CKAP4, Cytoskeleton associated protein 4 in Chlorocebus sabaeus [A0A0D9S2I7]

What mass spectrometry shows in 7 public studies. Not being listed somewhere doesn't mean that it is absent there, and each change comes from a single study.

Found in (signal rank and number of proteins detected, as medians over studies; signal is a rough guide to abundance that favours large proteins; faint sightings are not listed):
  Vero E6 cells (Chlorocebus sabaeus with Severe acute respiratory syndrome coronavirus 2); #190 of 2900 (6 studies, 82 to 370)
  COS-7 cells; #360 of 7900 (1 study)
  Vero E6 cells; #610 of 5100 (2 studies, 320 to 890)